**Proline-, glutamic acid- and leucine-rich protein 1 (Pelp1), Rattus norvegicus [Q56B11]**

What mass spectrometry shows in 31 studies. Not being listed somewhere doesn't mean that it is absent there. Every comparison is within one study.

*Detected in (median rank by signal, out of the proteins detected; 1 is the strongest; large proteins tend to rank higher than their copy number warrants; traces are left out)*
- heart primordium | #750 of 7200 (1 study)
- primitive heart tube | #1000 of 7100 (1 study)
- R28 cells | #840 of 4200 (1 study)
- astrocytes | #1300 of 3700 (1 study)
- cardiomyocyte-neuron co-culture | #1100 of 2500 (1 study)
- INS-1E cells | #2400 of 10000 (1 study)
- RCS cells | #1400 of 3400 (1 study)
- NR8383 macrophages | #900 of 1300 (1 study)
- oligodendrocyte precursor cells | #1500 of 3400 (1 study)
- NR8383 cells | #1800 of 3700 (2 studies, 840 to 2800)
- testis | #2200 of 5600 (1 study)
- atrial cardiomyocytes | #2000 of 4400 (1 study)
- INS-1 cells | #2200 of 5000 (1 study)
- cortical neurons | #2200 of 4700 (1 study)
- bone marrow mesenchymal stromal cells | #2800 of 7300 (1 study)
- INS-1 832/13 cells | #1900 of 3200 (1 study)
- skeletal muscle | #2400 of 3400 (1 study)
- cardiomyocytes | #2600 of 4000 (1 study)
- glomerulus | #3300 of 6200 (1 study)
- PC12 cells | #2700 of 3900 (1 study)
- neurointermediate lobe of pituitary | #3700 of 7400 (2 studies, 2900 to 4400)
- kidney tubules | #3400 of 5900 (1 study)
- frontal cortex | #3600 of 6700 (1 study)
- spermatids | #2900 of 4200 (1 study)
- hippocampus | #4500 of 8000 (3 studies, 3900 to 4600)
- lung | #4600 of 7600 (2 studies, 2900 to 6400)
- cultured neuronal cells | #4200 of 6300 (1 study)
- kidney | #4800 of 7300 (3 studies, 3200 to 5400)

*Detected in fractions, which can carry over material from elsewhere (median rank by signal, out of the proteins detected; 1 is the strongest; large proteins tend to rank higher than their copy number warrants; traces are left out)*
- INS-1E cells, nucleus | #670 of 9300 (1 study)
- INS-1E cells, membranes | #2200 of 9300 (1 study)

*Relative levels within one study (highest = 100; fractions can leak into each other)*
- fractions of INS-1E cells: nucleus 100, membranes 16, whole 13, cytoplasm 2

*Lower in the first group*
- angiotumoroid (tumor cells plus microvascular fragments) vs microvascular fragment spheroid — angiotumoroids of primary rat breast tumor cells co-cultured with adipose-derived microvascular fragments in low-attachment culture vs spheroids of rat adipose-derived microvascular fragments grown in low-attachment culture — 2.2× (n=4)

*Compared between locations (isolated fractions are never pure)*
- cytoplasm vs total lysate — Rattus norvegicus INS-1E cells — 8.8× lower (n=3)
- nucleus vs total lysate — Rattus norvegicus INS-1E cells — 7× higher (n=3)
- testis vs kidney — Rattus norvegicus — 2× higher (n=4)